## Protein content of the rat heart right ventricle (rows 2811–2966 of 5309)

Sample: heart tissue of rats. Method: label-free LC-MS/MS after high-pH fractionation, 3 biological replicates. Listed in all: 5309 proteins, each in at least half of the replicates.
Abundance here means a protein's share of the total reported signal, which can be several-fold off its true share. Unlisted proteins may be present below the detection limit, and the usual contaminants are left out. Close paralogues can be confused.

{"Rank": 2811, "Gene": "Pigw", "Protein": "phosphatidylinositol glycan anchor biosynthesis, class W", "Amount (ppm)": 12}
{"Rank": 2812, "Gene": "Pde12", "Protein": "phosphodiesterase 12", "Amount (ppm)": 12}
{"Rank": 2813, "Gene": "Shank3", "Protein": "SH3 and multiple ankyrin repeat domains 3", "Amount (ppm)": 12}
{"Rank": 2814, "Gene": "CEFIP", "Protein": "Cardiac-enriched FHL2-interacting protein", "Amount (ppm)": 12}
{"Rank": 2815, "Gene": "Tbcc", "Protein": "tubulin folding cofactor C", "Amount (ppm)": 12}
{"Rank": 2816, "Gene": "Trappc10", "Protein": "trafficking protein particle complex 10", "Amount (ppm)": 12}
{"Rank": 2817, "Gene": "Pgam5", "Protein": "phosphoglycerate mutase family member 5", "Amount (ppm)": 12}
{"Rank": 2818, "Gene": "Naa35", "Protein": "N(alpha)-acetyltransferase 35, NatC auxiliary subunit", "Amount (ppm)": 12}
{"Rank": 2819, "Gene": "Nudcd3", "Protein": "NudC domain containing 3", "Amount (ppm)": 12}
{"Rank": 2820, "Gene": "Dip2b", "Protein": "DIP2 disco-interacting protein 2 homolog B (Drosophila)", "Amount (ppm)": 12}
{"Rank": 2821, "Gene": "Hbe1", "Protein": "hemoglobin, epsilon 1", "Amount (ppm)": 12}
{"Rank": 2822, "Gene": "Gga1", "Protein": "golgi associated, gamma adaptin ear containing, ARF binding protein 1", "Amount (ppm)": 12}
{"Rank": 2823, "Gene": "C2", "Protein": "complement component 2 (C2), mRNA", "Amount (ppm)": 12}
{"Rank": 2824, "Gene": "Nudt21", "Protein": "Cleavage and polyadenylation specificity factor subunit 5", "Amount (ppm)": 12}
{"Rank": 2825, "Gene": "Dpt", "Protein": "dermatopontin", "Amount (ppm)": 12}
{"Rank": 2826, "Gene": "Thbs1", "Protein": "thrombospondin 1", "Amount (ppm)": 12}
{"Rank": 2827, "Gene": "Lsm4", "Protein": "LSM4 homolog, U6 small nuclear RNA associated (S. cerevisiae)", "Amount (ppm)": 12}
{"Rank": 2828, "Gene": "Fam114a1", "Protein": "family with sequence similarity 114, member A1", "Amount (ppm)": 12}
{"Rank": 2829, "Gene": "Eif2b3", "Protein": "eukaryotic translation initiation factor 2B, subunit 3", "Amount (ppm)": 12}
{"Rank": 2830, "Gene": "Cacna2d2", "Protein": "calcium channel, voltage-dependent, alpha 2/delta subunit 2", "Amount (ppm)": 12}
{"Rank": 2831, "Gene": "Eepd1", "Protein": "Endonuclease/exonuclease/phosphatase family domain-containing protein 1", "Amount (ppm)": 12}
{"Rank": 2832, "Gene": "Nudcd2", "Protein": "NudC domain containing 2", "Amount (ppm)": 12}
{"Rank": 2833, "Gene": "Ripor1", "Protein": "Rho family-interacting cell polarization regulator 1", "Amount (ppm)": 12}
{"Rank": 2834, "Gene": "Prnp", "Protein": "prion protein", "Amount (ppm)": 12}
{"Rank": 2835, "Gene": "Vbp1", "Protein": "von Hippel-Lindau binding protein 1", "Amount (ppm)": 12}
{"Rank": 2836, "Gene": "Prpsap1", "Protein": "phosphoribosyl pyrophosphate synthetase-associated protein 1", "Amount (ppm)": 12}
{"Rank": 2837, "Gene": "Synm", "Protein": "synemin, intermediate filament protein", "Amount (ppm)": 12}
{"Rank": 2838, "Gene": "Eif4g3", "Protein": "eukaryotic translation initiation factor 4 gamma, 3", "Amount (ppm)": 12}
{"Rank": 2839, "Gene": "Gng11", "Protein": "Guanine nucleotide-binding protein G(I)/G(S)/G(O) subunit gamma-11", "Amount (ppm)": 12}
{"Rank": 2840, "Gene": "Psmf1", "Protein": "Proteasome inhibitor PI31 subunit", "Amount (ppm)": 12}
{"Rank": 2841, "Gene": "\"MARCH5\"", "Protein": "septin 4", "Amount (ppm)": 12}
{"Rank": 2842, "Gene": "Myef2", "Protein": "myelin expression factor 2", "Amount (ppm)": 12}
{"Rank": 2843, "Gene": "Tcea1", "Protein": "transcription elongation factor A (SII) 1", "Amount (ppm)": 12}
{"Rank": 2844, "Gene": "Col1a2", "Protein": "collagen, type I, alpha 2", "Amount (ppm)": 12}
{"Rank": 2845, "Gene": "Ddx42", "Protein": "DEAD (Asp-Glu-Ala-Asp) box helicase 42", "Amount (ppm)": 12}
{"Rank": 2846, "Gene": "Atp6v0a1", "Protein": "ATPase, H+ transporting, lysosomal V0 subunit A1", "Amount (ppm)": 12}
{"Rank": 2847, "Gene": "Capza1", "Protein": "capping protein (actin filament) muscle Z-line, alpha 1", "Amount (ppm)": 12}
{"Rank": 2848, "Gene": "Pofut2", "Protein": "protein O-fucosyltransferase 2", "Amount (ppm)": 12}
{"Rank": 2849, "Gene": "Usp28", "Protein": "Ubiquitin carboxyl-terminal hydrolase 28", "Amount (ppm)": 12}
{"Rank": 2850, "Gene": "Ppil3", "Protein": "peptidylprolyl isomerase (cyclophilin)-like 3", "Amount (ppm)": 12}
{"Rank": 2851, "Gene": "Fam49a", "Protein": "family with sequence similarity 49, member A", "Amount (ppm)": 12}
{"Rank": 2852, "Gene": "Cmpk2", "Protein": "cytidine monophosphate (UMP-CMP) kinase 2, mitochondrial", "Amount (ppm)": 12}
{"Rank": 2853, "Gene": "Wdr44", "Protein": "WD repeat domain 44", "Amount (ppm)": 12}
{"Rank": 2854, "Gene": "Sh3bgrl3", "Protein": "SH3 domain binding glutamate-rich protein like 3", "Amount (ppm)": 12}
{"Rank": 2855, "Gene": "Ube2i", "Protein": "ubiquitin-conjugating enzyme E2I", "Amount (ppm)": 12}
{"Rank": 2856, "Gene": "ENSRNOG00000046449", "Protein": "pro-neuropeptide Y-like", "Amount (ppm)": 12}
{"Rank": 2857, "Gene": "Ralb", "Protein": "v-ral simian leukemia viral oncogene homolog B", "Amount (ppm)": 12}
{"Rank": 2858, "Gene": "Ppp6r1", "Protein": "protein phosphatase 6, regulatory subunit 1", "Amount (ppm)": 12}
{"Rank": 2859, "Gene": "Ddx21", "Protein": "Nucleolar RNA helicase 2", "Amount (ppm)": 12}
{"Rank": 2860, "Gene": "Thy1", "Protein": "Thy-1 cell surface antigen", "Amount (ppm)": 12}
{"Rank": 2861, "Gene": "Cpne1", "Protein": "Copine-1", "Amount (ppm)": 12}
{"Rank": 2862, "Gene": "Atp13a1", "Protein": "ATPase type 13A1", "Amount (ppm)": 12}
{"Rank": 2863, "Gene": "Mydgf", "Protein": "similar to lymphocyte antigen 6 complex, locus E ligand", "Amount (ppm)": 12}
{"Rank": 2864, "Gene": "Emd", "Protein": "emerin", "Amount (ppm)": 12}
{"Rank": 2865, "Gene": "Uchl1", "Protein": "ubiquitin carboxyl-terminal esterase L1 (ubiquitin thiolesterase)", "Amount (ppm)": 12}
{"Rank": 2866, "Gene": "Ppp2r5c", "Protein": "protein phosphatase 2, regulatory subunit B, gamma", "Amount (ppm)": 12}
{"Rank": 2867, "Gene": "Babam2", "Protein": "BRISC and BRCA1-A complex member 2", "Amount (ppm)": 12}
{"Rank": 2868, "Gene": "Hspbp1", "Protein": "Hsp70-binding protein 1", "Amount (ppm)": 12}
{"Rank": 2869, "Gene": "Arhgap18", "Protein": "Rho GTPase activating protein 18", "Amount (ppm)": 12}
{"Rank": 2870, "Gene": "Rpl38", "Protein": "Large ribosomal subunit protein eL38", "Amount (ppm)": 12}
{"Rank": 2871, "Gene": "Elp2", "Protein": "Elongator complex protein 2", "Amount (ppm)": 12}
{"Rank": 2872, "Gene": "Atg3", "Protein": "Ubiquitin-like-conjugating enzyme ATG3", "Amount (ppm)": 12}
{"Rank": 2873, "Gene": "Cbr3", "Protein": "Carbonyl reductase [NADPH] 3", "Amount (ppm)": 12}
{"Rank": 2874, "Gene": "Exoc4", "Protein": "exocyst complex component 4", "Amount (ppm)": 12}
{"Rank": 2875, "Gene": "Tmod1", "Protein": "tropomodulin 1", "Amount (ppm)": 12}
{"Rank": 2876, "Gene": "Gadd45gip1", "Protein": "Large ribosomal subunit protein mL64", "Amount (ppm)": 12}
{"Rank": 2877, "Gene": "Ciao1", "Protein": "cytosolic iron-sulfur assembly component 1", "Amount (ppm)": 12}
{"Rank": 2878, "Gene": "Nme3", "Protein": "NME/NM23 nucleoside diphosphate kinase 3", "Amount (ppm)": 12}
{"Rank": 2879, "Gene": "Entpd2", "Protein": "ectonucleoside triphosphate diphosphohydrolase 2", "Amount (ppm)": 12}
{"Rank": 2880, "Gene": "Cdc5l", "Protein": "Cell division cycle 5-like protein", "Amount (ppm)": 12}
{"Rank": 2881, "Gene": "Wipi1", "Protein": "WD repeat domain, phosphoinositide interacting 1", "Amount (ppm)": 12}
{"Rank": 2882, "Gene": "Tstd3", "Protein": "thiosulfate sulfurtransferase (rhodanese)-like domain containing 3", "Amount (ppm)": 12}
{"Rank": 2883, "Gene": "Eef1e1", "Protein": "eukaryotic translation elongation factor 1 epsilon 1", "Amount (ppm)": 12}
{"Rank": 2884, "Gene": "Glrx", "Protein": "Glutaredoxin-1", "Amount (ppm)": 11}
{"Rank": 2885, "Gene": "Golga5", "Protein": "golgin A5", "Amount (ppm)": 11}
{"Rank": 2886, "Gene": "Dcun1d2", "Protein": "DCN1, defective in cullin neddylation 1, domain containing 2", "Amount (ppm)": 11}
{"Rank": 2887, "Gene": "Slc25a51", "Protein": "Mitochondrial nicotinamide adenine dinucleotide transporter SLC25A51", "Amount (ppm)": 11}
{"Rank": 2888, "Gene": "Rnf14", "Protein": "ring finger protein 14", "Amount (ppm)": 11}
{"Rank": 2889, "Gene": "Wars2", "Protein": "tryptophanyl tRNA synthetase 2 (mitochondrial)", "Amount (ppm)": 11}
{"Rank": 2890, "Gene": "Eif2b4", "Protein": "Translation initiation factor eIF2B subunit delta", "Amount (ppm)": 11}
{"Rank": 2891, "Gene": "S100a16", "Protein": "S100 calcium binding protein A16", "Amount (ppm)": 11}
{"Rank": 2892, "Gene": "Tns2", "Protein": "tensin like C1 domain containing phosphatase (tensin 2)", "Amount (ppm)": 11}
{"Rank": 2893, "Gene": "ENSRNOG00000046420", "Protein": "Uncharacterized protein", "Amount (ppm)": 11}
{"Rank": 2894, "Gene": "Nfic", "Protein": "nuclear factor I/C", "Amount (ppm)": 11}
{"Rank": 2895, "Gene": "Cdk16", "Protein": "Cyclin-dependent kinase 16", "Amount (ppm)": 11}
{"Rank": 2896, "Gene": "ENSRNOG00000046022", "Protein": "methylosome protein 50-like", "Amount (ppm)": 11}
{"Rank": 2897, "Gene": "Myoz2", "Protein": "myozenin 2", "Amount (ppm)": 11}
{"Rank": 2898, "Gene": "Wdr37", "Protein": "WD repeat domain 37", "Amount (ppm)": 11}
{"Rank": 2899, "Gene": "Chid1", "Protein": "chitinase domain-containing protein 1-like", "Amount (ppm)": 11}
{"Rank": 2900, "Gene": "Vps11", "Protein": "vacuolar protein sorting 11 homolog (S. cerevisiae)", "Amount (ppm)": 11}
{"Rank": 2901, "Gene": "Hypk", "Protein": "Huntingtin interacting protein K", "Amount (ppm)": 11}
{"Rank": 2902, "Gene": "Adissp", "Protein": "Adipose-secreted signaling protein", "Amount (ppm)": 11}
{"Rank": 2903, "Gene": "Ano10", "Protein": "anoctamin 10", "Amount (ppm)": 11}
{"Rank": 2904, "Gene": "Arl2", "Protein": "ADP-ribosylation factor-like 2", "Amount (ppm)": 11}
{"Rank": 2905, "Gene": "Ubxn6", "Protein": "UBX domain protein 6", "Amount (ppm)": 11}
{"Rank": 2906, "Gene": "Exoc5", "Protein": "Exocyst complex component 5", "Amount (ppm)": 11}
{"Rank": 2907, "Gene": "Psip1", "Protein": "PC4 and SFRS1 interacting protein 1", "Amount (ppm)": 11}
{"Rank": 2908, "Gene": "Cd163", "Protein": "CD163 molecule", "Amount (ppm)": 11}
{"Rank": 2909, "Gene": "Pepd", "Protein": "peptidase D", "Amount (ppm)": 11}
{"Rank": 2910, "Gene": "Pdcd10", "Protein": "programmed cell death 10", "Amount (ppm)": 11}
{"Rank": 2911, "Gene": "Srp14", "Protein": "signal recognition particle 14", "Amount (ppm)": 11}
{"Rank": 2912, "Gene": "Snca", "Protein": "synuclein, alpha (non A4 component of amyloid precursor)", "Amount (ppm)": 11}
{"Rank": 2913, "Gene": "Smim12", "Protein": "Small integral membrane protein 12", "Amount (ppm)": 11}
{"Rank": 2914, "Gene": "RGD1559896", "Protein": "similar to RIKEN cDNA 2310022B05", "Amount (ppm)": 11}
{"Rank": 2915, "Gene": "Timm10b", "Protein": "translocase of inner mitochondrial membrane 10 homolog B", "Amount (ppm)": 11}
{"Rank": 2916, "Gene": "Plcd3", "Protein": "phospholipase C, delta 3", "Amount (ppm)": 11}
{"Rank": 2917, "Gene": "Cog3", "Protein": "component of oligomeric golgi complex 3", "Amount (ppm)": 11}
{"Rank": 2918, "Gene": "Stau1", "Protein": "staufen double-stranded RNA binding protein 1", "Amount (ppm)": 11}
{"Rank": 2919, "Gene": "Ptprm", "Protein": "protein tyrosine phosphatase, receptor type, M", "Amount (ppm)": 11}
{"Rank": 2920, "Gene": "Sts", "Protein": "steroid sulfatase (microsomal), isozyme S", "Amount (ppm)": 11}
{"Rank": 2921, "Gene": "Rasa1", "Protein": "RAS p21 protein activator (GTPase activating protein) 1", "Amount (ppm)": 11}
{"Rank": 2922, "Gene": "Ndrg1", "Protein": "Protein NDRG1", "Amount (ppm)": 11}
{"Rank": 2923, "Gene": "Hn1", "Protein": "hematological and neurological expressed 1", "Amount (ppm)": 11}
{"Rank": 2924, "Gene": "Nagk", "Protein": "N-acetylglucosamine kinase", "Amount (ppm)": 11}
{"Rank": 2925, "Gene": "Scn7a", "Protein": "Sodium channel protein type 7 subunit alpha", "Amount (ppm)": 11}
{"Rank": 2926, "Gene": "Eif2ak2", "Protein": "eukaryotic translation initiation factor 2-alpha kinase 2", "Amount (ppm)": 11}
{"Rank": 2927, "Gene": "Nedd4l", "Protein": "neural precursor cell expressed, developmentally down-regulated 4-like, E3 ubiquitin protein ligase", "Amount (ppm)": 11}
{"Rank": 2928, "Gene": "Pspc1", "Protein": "Paraspeckle component 1", "Amount (ppm)": 11}
{"Rank": 2929, "Gene": "Zfp207", "Protein": "zinc finger protein 207", "Amount (ppm)": 11}
{"Rank": 2930, "Gene": "Wfs1", "Protein": "Wolfram syndrome 1 (wolframin)", "Amount (ppm)": 11}
{"Rank": 2931, "Gene": "Arf6", "Protein": "ADP-ribosylation factor 6", "Amount (ppm)": 11}
{"Rank": 2932, "Gene": "Corin", "Protein": "corin, serine peptidase", "Amount (ppm)": 11}
{"Rank": 2933, "Gene": "Dnajb2", "Protein": "DnaJ (Hsp40) homolog, subfamily B, member 2", "Amount (ppm)": 11}
{"Rank": 2934, "Gene": "ENSRNOG00000008840", "Protein": "similar to motile sperm domain containing 1", "Amount (ppm)": 11}
{"Rank": 2935, "Gene": "Slain2", "Protein": "SLAIN motif family, member 2", "Amount (ppm)": 11}
{"Rank": 2936, "Gene": "Guk1", "Protein": "guanylate kinase 1", "Amount (ppm)": 11}
{"Rank": 2937, "Gene": "Ppp1r14c", "Protein": "Protein phosphatase 1 regulatory subunit 14C", "Amount (ppm)": 11}
{"Rank": 2938, "Gene": "Tbl2", "Protein": "transducin (beta)-like 2", "Amount (ppm)": 11}
{"Rank": 2939, "Gene": "Naa25", "Protein": "N-alpha-acetyltransferase 25, NatB auxiliary subunit", "Amount (ppm)": 11}
{"Rank": 2940, "Gene": "Nop56", "Protein": "NOP56 ribonucleoprotein", "Amount (ppm)": 11}
{"Rank": 2941, "Gene": "Sult1a1", "Protein": "Sulfotransferase 1A1", "Amount (ppm)": 11}
{"Rank": 2942, "Gene": "Smap1", "Protein": "small ArfGAP 1", "Amount (ppm)": 11}
{"Rank": 2943, "Gene": "Rragc", "Protein": "Ras-related GTP binding C", "Amount (ppm)": 11}
{"Rank": 2944, "Gene": "Acin1", "Protein": "apoptotic chromatin condensation inducer 1", "Amount (ppm)": 11}
{"Rank": 2945, "Gene": "Flii", "Protein": "flightless I homolog (Drosophila)", "Amount (ppm)": 11}
{"Rank": 2946, "Gene": "Sorbs3", "Protein": "sorbin and SH3 domain containing 3", "Amount (ppm)": 11}
{"Rank": 2947, "Gene": "Vps16", "Protein": "vacuolar protein sorting 16 homolog (S. cerevisiae)", "Amount (ppm)": 11}
{"Rank": 2948, "Gene": "Cd44", "Protein": "Cd44 molecule", "Amount (ppm)": 11}
{"Rank": 2949, "Gene": "Cort", "Protein": "kinesin family member 1B", "Amount (ppm)": 11}
{"Rank": 2950, "Gene": "Syap1", "Protein": "synapse associated protein 1", "Amount (ppm)": 11}
{"Rank": 2951, "Gene": "Gimap8", "Protein": "GTPase IMAP family member 8", "Amount (ppm)": 11}
{"Rank": 2952, "Gene": "Plcb3", "Protein": "phospholipase C, beta 3 (phosphatidylinositol-specific)", "Amount (ppm)": 11}
{"Rank": 2953, "Gene": "Uchl5", "Protein": "ubiquitin carboxyl-terminal hydrolase L5", "Amount (ppm)": 11}
{"Rank": 2954, "Gene": "Prkca", "Protein": "Protein kinase C alpha type", "Amount (ppm)": 11}
{"Rank": 2955, "Gene": "Inpp4b", "Protein": "Type II inositol 3,4-bisphosphate 4-phosphatase", "Amount (ppm)": 11}
{"Rank": 2956, "Gene": "Arih2", "Protein": "ariadne RBR E3 ubiquitin protein ligase 2", "Amount (ppm)": 11}
{"Rank": 2957, "Gene": "Spryd7", "Protein": "SPRY domain-containing protein 7", "Amount (ppm)": 11}
{"Rank": 2958, "Gene": "Brox", "Protein": "BRO1 domain and CAAX motif containing", "Amount (ppm)": 11}
{"Rank": 2959, "Gene": "Trappc4", "Protein": "trafficking protein particle complex 4", "Amount (ppm)": 11}
{"Rank": 2960, "Gene": "Sardh", "Protein": "sarcosine dehydrogenase", "Amount (ppm)": 11}
{"Rank": 2961, "Gene": "Tomm20", "Protein": "Mitochondrial import receptor subunit TOM20 homolog", "Amount (ppm)": 11}
{"Rank": 2962, "Gene": "Gga2", "Protein": "golgi associated, gamma adaptin ear containing, ARF binding protein 2", "Amount (ppm)": 11}
{"Rank": 2963, "Gene": "LOC691921", "Protein": "hypothetical protein LOC691921", "Amount (ppm)": 11}
{"Rank": 2964, "Gene": "Vti1b", "Protein": "vesicle transport through interaction with t-SNAREs 1B", "Amount (ppm)": 11}
{"Rank": 2965, "Gene": "Mtx3", "Protein": "metaxin 3", "Amount (ppm)": 11}
{"Rank": 2966, "Gene": "Cdk5rap3", "Protein": "CDK5 regulatory subunit associated protein 3", "Amount (ppm)": 11}